scinla (Macrophage-capping protein), Danio rerio

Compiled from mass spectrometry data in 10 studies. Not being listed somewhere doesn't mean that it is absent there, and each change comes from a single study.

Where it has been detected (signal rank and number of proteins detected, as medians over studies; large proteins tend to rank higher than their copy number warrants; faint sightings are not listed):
- eye — no. 6 of 1700 (2 studies, 3 to 9)
- sperm — no. 120 of 4700 (1 study)
- larva — no. 190 of 6000 (1 study)
- PAC2 cells — no. 260 of 6400 (1 study)
- atrium — no. 840 of 5300 (1 study)
- ventricle — no. 870 of 5000 (1 study)
- embryo — no. 610 of 1500 (1 study)
- larval trunk — no. 1800 of 5700 (1 study)
- liver — no. 1800 of 5200 (1 study)

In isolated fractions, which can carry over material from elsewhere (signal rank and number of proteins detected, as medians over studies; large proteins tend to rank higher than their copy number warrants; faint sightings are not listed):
- lens, cortex — no. 37 of 1600 (1 study)
- lens, nucleus — no. 59 of 1500 (1 study)